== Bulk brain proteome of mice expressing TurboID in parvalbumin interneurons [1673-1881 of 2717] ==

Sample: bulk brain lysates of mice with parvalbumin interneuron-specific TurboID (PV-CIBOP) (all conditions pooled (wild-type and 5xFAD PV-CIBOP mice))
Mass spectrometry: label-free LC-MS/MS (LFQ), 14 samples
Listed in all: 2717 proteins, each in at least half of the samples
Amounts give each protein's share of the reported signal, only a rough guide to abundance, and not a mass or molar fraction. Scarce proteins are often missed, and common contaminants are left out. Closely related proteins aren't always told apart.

1673. Dhx15: 33 ppm
1674. Timm50: 33 ppm
1675. Capns1: 33 ppm
1676. Cryab: 33 ppm
1677. Sf3b1: 33 ppm
1678. Eif4g3: 33 ppm
1679. Fbl: 32 ppm
1680. Rpl13a: 32 ppm
1681. Snx4: 32 ppm
1682. Vps51: 32 ppm
1683. Adam11: 32 ppm
1684. Slk: 32 ppm
1685. Wbp2: 32 ppm
1686. Lactb: 32 ppm
1687. Eif3i: 32 ppm
1688. Dhrs1: 32 ppm
1689. Prune1: 32 ppm
1690. Fbxo41: 32 ppm
1691. Lypla2: 32 ppm
1692. Dcps: 32 ppm
1693. S100a1: 32 ppm
1694. Exoc8: 32 ppm
1695. Gnpda1: 32 ppm
1696. Gsto1: 32 ppm
1697. Pycr3: 32 ppm
1698. Ewsr1: 32 ppm
1699. Hsbp1: 31 ppm
1700. Ampd2: 31 ppm
1701. Rpl36: 31 ppm
1702. Mars1: 31 ppm
1703. Nif3l1: 31 ppm
1704. Pck2: 31 ppm
1705. C1qc: 31 ppm
1706. Kif5b: 31 ppm
1707. U2af2: 31 ppm
1708. Mpc1: 31 ppm
1709. Ahcyl2: 31 ppm
1710. Nae1: 31 ppm
1711. Fsd1: 31 ppm
1712. C1qb: 31 ppm
1713. Rab39b: 31 ppm
1714. Wasl: 31 ppm
1715. Gatd1: 31 ppm
1716. Rps17: 31 ppm
1717. Grm7: 30 ppm
1718. Gucy1a2: 30 ppm
1719. Glg1: 30 ppm
1720. Nomo1: 30 ppm
1721. Sult4a1: 30 ppm
1722. Efl1: 30 ppm
1723. Mrpl12: 30 ppm
1724. Ube2k: 30 ppm
1725. Atp1b3: 30 ppm
1726. Nfs1: 30 ppm
1727. Nono: 30 ppm
1728. Clasp1: 30 ppm
1729. Map6d1: 30 ppm
1730. M6pr: 30 ppm
1731. Huwe1: 30 ppm
1732. Slc25a23: 30 ppm
1733. Stoml2: 30 ppm
1734. Rabl6: 29 ppm
1735. Oga: 29 ppm
1736. Gak: 29 ppm
1737. Eri3: 29 ppm
1738. Trp53i11: 29 ppm
1739. Scrn3: 29 ppm
1740. Uba6: 29 ppm
1741. Fkbp8: 29 ppm
1742. Enpp6: 29 ppm
1743. Praf2: 29 ppm
1744. Frrs1l: 29 ppm
1745. Eif3f: 29 ppm
1746. IGHG3: 29 ppm
1747. Rhog: 29 ppm
1748. Syt12: 29 ppm
1749. Dazap1: 29 ppm
1750. Tpd52: 29 ppm
1751. Rab6a: 29 ppm
1752. Atxn10: 29 ppm
1753. cytb: 29 ppm
1754. Tbc1d10b: 29 ppm
1755. Dynlt3: 29 ppm
1756. Tsfm: 28 ppm
1757. Ephx1: 28 ppm
1758. Wipi2: 28 ppm
1759. Agpat3: 28 ppm
1760. Ethe1: 28 ppm
1761. Tuba8: 28 ppm
1762. Exoc3: 28 ppm
1763. Tceal3: 28 ppm
1764. Nln: 28 ppm
1765. Rasgrf2: 28 ppm
1766. Rbmxl1: 28 ppm
1767. Mtnd5: 28 ppm
1768. Rbm39: 28 ppm
1769. Smpd3: 28 ppm
1770. Prmt8: 28 ppm
1771. Ppp1r1a: 28 ppm
1772. A0A097PUD0, Anti-dectin-1 15E2 light chain: 28 ppm
1773. Ncs1: 28 ppm
1774. Mmut: 27 ppm
1775. Gabrg2: 27 ppm
1776. Cbr3: 27 ppm
1777. Mark1: 27 ppm
1778. Pabpn1: 27 ppm
1779. Dlgap2: 27 ppm
1780. Lrpap1: 27 ppm
1781. Lrrc57: 27 ppm
1782. Pak2: 27 ppm
1783. Fn3krp: 27 ppm
1784. Acaa1a/Acaa1b: 27 ppm
1785. Hdlbp: 27 ppm
1786. Jpt1: 27 ppm
1787. Mtnd4: 27 ppm
1788. Stt3b: 27 ppm
1789. Wdr54: 27 ppm
1790. Cyb5r1: 27 ppm
1791. Tspan2: 27 ppm
1792. Me2: 27 ppm
1793. Ppm1f: 27 ppm
1794. Isca2: 27 ppm
1795. Cdkl5: 27 ppm
1796. Emc8: 26 ppm
1797. Pgap1: 26 ppm
1798. Elmo2: 26 ppm
1799. Dgkz: 26 ppm
1800. Puf60: 26 ppm
1801. Ube3a: 26 ppm
1802. Cacnb4: 26 ppm
1803. Bub3: 26 ppm
1804. Suclg2: 26 ppm
1805. Rap1b: 26 ppm
1806. Abcd3: 26 ppm
1807. Cad: 26 ppm
1808. Polr2m: 26 ppm
1809. Eif3g: 26 ppm
1810. Cyth1: 26 ppm
1811. Map2k6: 26 ppm
1812. Clstn1: 26 ppm
1813. Macrod1: 26 ppm
1814. Fau: 26 ppm
1815. Tnpo2: 26 ppm
1816. Vcpip1: 26 ppm
1817. Dtd1: 26 ppm
1818. Drg2: 26 ppm
1819. Ppp2r5a: 26 ppm
1820. Pfdn5: 26 ppm
1821. Plch2: 25 ppm
1822. Arl1: 25 ppm
1823. Mecr: 25 ppm
1824. Pdk2: 25 ppm
1825. Coro7: 25 ppm
1826. Ktn1: 25 ppm
1827. Arfgef3: 25 ppm
1828. Mcts1/Mcts2: 25 ppm
1829. Mtdh: 25 ppm
1830. Synj2bp: 25 ppm
1831. Cep170b: 25 ppm
1832. Snx6: 25 ppm
1833. Anxa11: 25 ppm
1834. Gfm1: 25 ppm
1835. Braf: 25 ppm
1836. Ank1: 25 ppm
1837. Cirbp: 25 ppm
1838. Exoc2: 25 ppm
1839. Slc25a27: 25 ppm
1840. U2af1: 25 ppm
1841. Arf4: 25 ppm
1842. Emd: 25 ppm
1843. Pdk1: 25 ppm
1844. D430041D05Rik: 25 ppm
1845. Ap3s1: 24 ppm
1846. Uba3: 24 ppm
1847. Gpc1: 24 ppm
1848. Epdr1: 24 ppm
1849. Lamtor1: 24 ppm
1850. Vps52: 24 ppm
1851. Kiaa1549: 24 ppm
1852. Wdr48: 24 ppm
1853. Adprh: 24 ppm
1854. Ccar2: 24 ppm
1855. Atp9a: 24 ppm
1856. Apool: 24 ppm
1857. Inpp5a: 24 ppm
1858. Adgrb1: 24 ppm
1859. Mlec: 24 ppm
1860. Ptprn2: 24 ppm
1861. Idi1: 24 ppm
1862. Tomm20: 24 ppm
1863. Snrpb/Snrpn: 24 ppm
1864. Cpne5/Cpne9: 24 ppm
1865. Sms: 24 ppm
1866. Copz1: 24 ppm
1867. Magohb/Magoh: 24 ppm
1868. Kcnd2: 24 ppm
1869. Sipa1l1: 23 ppm
1870. Pkia: 23 ppm
1871. Elp1: 23 ppm
1872. Pdk3: 23 ppm
1873. Mien1: 23 ppm
1874. Rbx1: 23 ppm
1875. Timm8b: 23 ppm
1876. Ipo9: 23 ppm
1877. Tjp1: 23 ppm
1878. Sf1: 23 ppm
1879. Clybl: 23 ppm
1880. Tmx1: 23 ppm
1881. Ppp2r5c: 23 ppm